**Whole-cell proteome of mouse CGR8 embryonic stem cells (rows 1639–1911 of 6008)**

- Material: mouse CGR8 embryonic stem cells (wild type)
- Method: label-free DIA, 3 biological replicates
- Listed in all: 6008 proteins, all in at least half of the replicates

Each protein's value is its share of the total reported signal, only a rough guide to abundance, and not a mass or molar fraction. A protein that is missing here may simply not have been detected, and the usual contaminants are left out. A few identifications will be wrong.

1639. Baz2a [Q91YE5] — 87 ppm
1640. Pc [Q05920] — 87 ppm
1641. Smap [Q9R0P4] — 87 ppm
1642. Polr1h [Q791N7] — 87 ppm
1643. Exosc3 [Q7TQK4] — 87 ppm
1644. Jade3 [Q6IE82] — 87 ppm
1645. Taf8 [Q9EQH4] — 87 ppm
1646. Sltm [Q8CH25] — 87 ppm
1647. Pgrmc1 [O55022] — 87 ppm
1648. Rrp7a [Q9D1C9] — 87 ppm
1649. Ssr1 [Q9CY50] — 87 ppm
1650. Pak2 [Q8CIN4] — 86 ppm
1651. Akap8 [Q9DBR0] — 86 ppm
1652. Mtmr7 [Q9Z2C9] — 86 ppm
1653. Ppp2r1b [Q7TNP2] — 86 ppm
1654. Stk24 [Q99KH8] — 86 ppm
1655. Kifc1 [Q9QWT9] — 86 ppm
1656. Twf2 [Q9Z0P5] — 86 ppm
1657. Kif22 [Q3V300] — 86 ppm
1658. Atp1b3 [P97370] — 86 ppm
1659. Xrcc1 [Q60596] — 86 ppm
1660. Tial1 [P70318] — 86 ppm
1661. Gstm1 [P10649] — 86 ppm
1662. Adnp2 [Q8CHC8] — 86 ppm
1663. Cstf3 [Q99LI7] — 86 ppm
1664. Dhrs7b [Q99J47] — 86 ppm
1665. Ndufv1 [Q91YT0] — 86 ppm
1666. Ampd2 [Q9DBT5] — 86 ppm
1667. Papola [Q61183] — 86 ppm
1668. Epb41l1 [Q9Z2H5] — 86 ppm
1669. Usp39 [Q3TIX9] — 85 ppm
1670. Adprh [P54923] — 85 ppm
1671. Gclm [O09172] — 85 ppm
1672. Pogz [Q8BZH4] — 85 ppm
1673. Orc2 [Q60862] — 85 ppm
1674. Pikfyve [Q9Z1T6] — 85 ppm
1675. Smarcd2 [Q99JR8] — 85 ppm
1676. Krt18 [P05784] — 85 ppm
1677. Adissp [Q9D1K7] — 85 ppm
1678. Lin7c [O88952] — 85 ppm
1679. Sart3 [Q9JLI8] — 85 ppm
1680. Paip2 [Q9D6V8] — 85 ppm
1681. Mvd [Q99JF5] — 85 ppm
1682. Por [P37040] — 85 ppm
1683. Vma22 [Q8VE99] — 85 ppm
1684. Ddx24 [Q9ESV0] — 85 ppm
1685. Ing4 [Q8C0D7] — 85 ppm
1686. Adam17 [Q9Z0F8] — 85 ppm
1687. Ndrg1 [Q62433] — 85 ppm
1688. Atxn10 [P28658] — 85 ppm
1689. Hexim1 [Q8R409] — 85 ppm
1690. Nmt2 [O70311] — 84 ppm
1691. Ppp2r5d [Q7TNL5] — 84 ppm
1692. Tpp1 [O89023] — 84 ppm
1693. Pak3/Pak2 [Q61036] — 84 ppm
1694. Srp72 [F8VQC1] — 84 ppm
1695. Nfu1 [Q9QZ23] — 84 ppm
1696. Nop9 [Q8BMC4] — 84 ppm
1697. Cul3 [Q9JLV5] — 84 ppm
1698. Hdgfl2 [Q3UMU9] — 84 ppm
1699. Kpna6 [O35345] — 84 ppm
1700. Mrpl9 [Q99N94] — 84 ppm
1701. Mettl16 [Q9CQG2] — 84 ppm
1702. Patl1 [Q3TC46] — 84 ppm
1703. Ctnnbl1 [Q9CWL8] — 84 ppm
1704. Noc4l [Q8BHY2] — 84 ppm
1705. Ddx56 [Q9D0R4] — 83 ppm
1706. Map1b [P14873] — 83 ppm
1707. Cnot1 [Q6ZQ08] — 83 ppm
1708. Zfpl1 [Q9DB43] — 83 ppm
1709. Amt [Q8CFA2] — 83 ppm
1710. Mrps27 [Q8BK72] — 83 ppm
1711. Mmut [P16332] — 83 ppm
1712. Tbcb [Q9D1E6] — 83 ppm
1713. Ndc1 [Q8VCB1] — 83 ppm
1714. Abraxas2 [Q3TCJ1] — 83 ppm
1715. Ube2b [P63147] — 83 ppm
1716. Ankfy1 [Q810B6] — 83 ppm
1717. Cluh [Q5SW19] — 83 ppm
1718. Tet2 [Q4JK59] — 83 ppm
1719. Napa [Q9DB05] — 83 ppm
1720. Trmt2a [Q8BNV1] — 83 ppm
1721. Mnat1 [P51949] — 83 ppm
1722. Mrps30 [Q9D0G0] — 83 ppm
1723. Gps1 [Q99LD4] — 82 ppm
1724. Sec31a [Q3UPL0] — 82 ppm
1725. Fam98b [Q80VD1] — 82 ppm
1726. Rbm19 [Q8R3C6] — 82 ppm
1727. Lrrc40 [Q9CRC8] — 82 ppm
1728. Cpsf2 [O35218] — 82 ppm
1729. Ppp4c [P97470] — 82 ppm
1730. Nt5c3b [Q3UFY7] — 82 ppm
1731. Ranbp3 [Q9CT10] — 82 ppm
1732. Dctn2 [Q99KJ8] — 82 ppm
1733. Nln [Q91YP2] — 82 ppm
1734. Rnf181 [Q9CY62] — 82 ppm
1735. Gnl2 [Q99LH1] — 82 ppm
1736. Mybl2 [P48972] — 82 ppm
1737. Igf2bp3 [Q9CPN8] — 82 ppm
1738. Cdk5rap2 [Q8K389] — 82 ppm
1739. Slc25a12/Slc25a13 [Q8BH59] — 82 ppm
1740. Letm1 [Q9Z2I0] — 82 ppm
1741. Ccs [Q9WU84] — 81 ppm
1742. Lire1 [P11260] — 81 ppm
1743. Lama1 [P19137] — 81 ppm
1744. Ubr5 [Q80TP3] — 81 ppm
1745. Dnajb1 [Q9QYJ3] — 81 ppm
1746. Vapb [Q9QY76] — 81 ppm
1747. Agfg1 [Q8K2K6] — 81 ppm
1748. Pold1 [P52431] — 81 ppm
1749. Aatf [Q9JKX4] — 81 ppm
1750. Ppp1r10 [Q80W00] — 81 ppm
1751. Gcdh [Q60759] — 81 ppm
1752. Pawr [Q925B0] — 81 ppm
1753. Wrnip1 [Q91XU0] — 81 ppm
1754. Rrp15 [Q9CYX7] — 81 ppm
1755. Sptlc1 [O35704] — 81 ppm
1756. Lss [Q8BLN5] — 81 ppm
1757. Usp4 [P35123] — 81 ppm
1758. Morc3 [F7BJB9] — 81 ppm
1759. Cip2a [Q8BWY9] — 81 ppm
1760. Creld2 [Q9CYA0] — 81 ppm
1761. Mkln1 [O89050] — 81 ppm
1762. Tfip11 [Q9ERA6] — 80 ppm
1763. Celf1 [P28659] — 80 ppm
1764. Uhrf1 [Q8VDF2] — 80 ppm
1765. Cdc73 [Q8JZM7] — 80 ppm
1766. Vps53 [Q8CCB4] — 80 ppm
1767. Atad1 [Q9D5T0] — 80 ppm
1768. Ndrg3 [Q9QYF9] — 80 ppm
1769. Paf1 [Q8K2T8] — 80 ppm
1770. Acsl3 [Q9CZW4] — 80 ppm
1771. Hmgb3 [O54879] — 80 ppm
1772. Pgm2 [Q7TSV4] — 80 ppm
1773. Ccne1 [Q61457] — 80 ppm
1774. Rnaseh2a [Q9CWY8] — 80 ppm
1775. Nub1 [P54729] — 80 ppm
1776. G6pdx [Q00612] — 80 ppm
1777. Dbnl [Q62418] — 80 ppm
1778. Galnt2 [Q6PB93] — 80 ppm
1779. Ankrd17 [Q99NH0] — 80 ppm
1780. Mpi [Q924M7] — 80 ppm
1781. Dhx32 [Q8BZS9] — 80 ppm
1782. Cpsf7 [Q8BTV2] — 80 ppm
1783. Gipc1 [Q9Z0G0] — 80 ppm
1784. Emc8 [O70378] — 80 ppm
1785. Skic8 [Q9ERF3] — 80 ppm
1786. Emg1 [O35130] — 80 ppm
1787. Kat7 [Q5SVQ0] — 79 ppm
1788. Igbp1 [Q61249] — 79 ppm
1789. Aspscr1 [Q8VBT9] — 79 ppm
1790. Nol8 [Q3UHX0] — 79 ppm
1791. Lig3 [P97386] — 79 ppm
1792. Mapk3 [Q63844] — 79 ppm
1793. Arvcf [P98203] — 79 ppm
1794. Wdr1 [O88342] — 79 ppm
1795. Dimt1 [Q9D0D4] — 79 ppm
1796. Psmc3ip [O35047] — 79 ppm
1797. Ncapg [E9PWG6] — 79 ppm
1798. Gmppb [Q8BTZ7] — 79 ppm
1799. Rbm22 [Q8BHS3] — 79 ppm
1800. Noc2l [Q9WV70] — 79 ppm
1801. Erp44 [Q9D1Q6] — 79 ppm
1802. Rfc5 [Q9D0F6] — 79 ppm
1803. Aurkb [O70126] — 79 ppm
1804. Rabgap1 [A2AWA9] — 79 ppm
1805. Arcn1 [Q5XJY5] — 79 ppm
1806. Erlin2 [Q8BFZ9] — 79 ppm
1807. Dtymk [P97930] — 79 ppm
1808. Ptrh2 [Q8R2Y8] — 79 ppm
1809. Crbn [Q8C7D2] — 79 ppm
1810. Gcat [O88986] — 78 ppm
1811. Ctsl [P06797] — 78 ppm
1812. Ddx49 [Q4FZF3] — 78 ppm
1813. Plpbp [Q9Z2Y8] — 78 ppm
1814. Supt4h1a/Supt4h1b [P63271] — 78 ppm
1815. Bckdha [P50136] — 78 ppm
1816. Dbt [P53395] — 78 ppm
1817. Gga1 [Q8R0H9] — 78 ppm
1818. Afg3l2 [Q8JZQ2] — 78 ppm
1819. Nup58 [Q8R332] — 78 ppm
1820. Cox5b [P19536] — 78 ppm
1821. Ppp6r3 [Q922D4] — 78 ppm
1822. Wnk1 [P83741] — 78 ppm
1823. Nckap1 [P28660] — 77 ppm
1824. Gsn [P13020] — 77 ppm
1825. Pald1 [P70261] — 77 ppm
1826. Dck [P43346] — 77 ppm
1827. Elp2 [Q91WG4] — 77 ppm
1828. Reps1 [O54916] — 77 ppm
1829. Gtf2i [Q9ESZ8] — 77 ppm
1830. Dhx37 [Q6NZL1] — 77 ppm
1831. Dnajc11 [Q5U458] — 77 ppm
1832. Plcb3 [P51432] — 77 ppm
1833. Pycr3 [Q9DCC4] — 77 ppm
1834. Idh3g [P70404] — 77 ppm
1835. Yars2 [Q8BYL4] — 77 ppm
1836. Kif11 [Q6P9P6] — 77 ppm
1837. Stxbp2 [Q64324] — 77 ppm
1838. Smarcc2 [Q6PDG5] — 77 ppm
1839. Luzp1 [Q8R4U7] — 77 ppm
1840. Las1l [A2BE28] — 77 ppm
1841. Brd3 [Q8K2F0] — 77 ppm
1842. Sar1a [P36536] — 77 ppm
1843. Arf1 [P84078] — 77 ppm
1844. Mrps35 [Q8BJZ4] — 77 ppm
1845. Gnpda1 [O88958] — 77 ppm
1846. Sap130 [Q8BIH0] — 77 ppm
1847. Nacc1 [Q7TSZ8] — 77 ppm
1848. Kgd4 [Q9CQX8] — 77 ppm
1849. Tma7 [Q8K003] — 76 ppm
1850. Mical1 [Q8VDP3] — 76 ppm
1851. Gins1 [Q9CZ15] — 76 ppm
1852. Ahctf1 [Q8CJF7] — 76 ppm
1853. Naa35 [Q6PHQ8] — 76 ppm
1854. Rsu1 [Q01730] — 76 ppm
1855. Polr2k [Q63871] — 76 ppm
1856. Zc3h4 [Q6ZPZ3] — 76 ppm
1857. Riok1 [Q922Q2] — 76 ppm
1858. Dhx8 [A2A4P0] — 76 ppm
1859. Acad9 [Q8JZN5] — 76 ppm
1860. Hmgn5 [Q9JL35] — 76 ppm
1861. Mrpl15 [Q9CPR5] — 76 ppm
1862. Psmd14 [O35593] — 76 ppm
1863. Ubr3 [Q5U430] — 76 ppm
1864. Plod1 [Q9R0E2] — 76 ppm
1865. Gfus [P23591] — 76 ppm
1866. Lrrc57 [Q9D1G5] — 76 ppm
1867. Tfg [Q9Z1A1] — 76 ppm
1868. Ddx54 [Q8K4L0] — 76 ppm
1869. Gle1 [Q8R322] — 76 ppm
1870. Dnajc9 [Q91WN1] — 76 ppm
1871. Cpox [P36552] — 76 ppm
1872. Chaf1b [Q9D0N7] — 76 ppm
1873. Brix1 [Q9DCA5] — 76 ppm
1874. Cep55 [Q8BT07] — 75 ppm
1875. Ncaph [Q8C156] — 75 ppm
1876. Sucla2 [Q9Z2I9] — 75 ppm
1877. Sqstm1 [Q64337] — 75 ppm
1878. Nap1l4 [Q78ZA7] — 75 ppm
1879. Hgs [Q99LI8] — 75 ppm
1880. Surf4 [Q64310] — 75 ppm
1881. Hspa1b [P17879] — 75 ppm
1882. Tmed9 [Q99KF1] — 75 ppm
1883. Myo1e [E9Q634] — 75 ppm
1884. Usp48 [Q3V0C5] — 75 ppm
1885. Cfl2 [P45591] — 75 ppm
1886. Ctdp1 [Q7TSG2] — 75 ppm
1887. Ptpa [P58389] — 75 ppm
1888. Arid2 [E9Q7E2] — 75 ppm
1889. Arf4 [P61750] — 75 ppm
1890. Gale [Q8R059] — 74 ppm
1891. Eps15l1 [Q60902] — 74 ppm
1892. Sec23b [Q9D662] — 74 ppm
1893. Taf1 [Q80UV9] — 74 ppm
1894. Zc3h14 [Q8BJ05] — 74 ppm
1895. Atp1a4 [Q9WV27] — 74 ppm
1896. Aldh16a1 [Q571I9] — 74 ppm
1897. Cdc34 [Q8CFI2] — 74 ppm
1898. Tpd52 [Q62393] — 74 ppm
1899. Aars2 [Q14CH7] — 74 ppm
1900. Phactr4 [Q501J7] — 74 ppm
1901. Herc4 [Q6PAV2] — 74 ppm
1902. Tcea3 [P23881] — 74 ppm
1903. Fn1 [P11276] — 74 ppm
1904. Hck [P08103] — 73 ppm
1905. Slc12a7 [Q9WVL3] — 73 ppm
1906. Rnaseh2c [Q9CQ18] — 73 ppm
1907. Palld [Q9ET54] — 73 ppm
1908. Ugdh [O70475] — 73 ppm
1909. Tln2 [Q71LX4] — 73 ppm
1910. Ssbp1 [Q9CYR0] — 73 ppm
1911. Hmgcl [P38060] — 73 ppm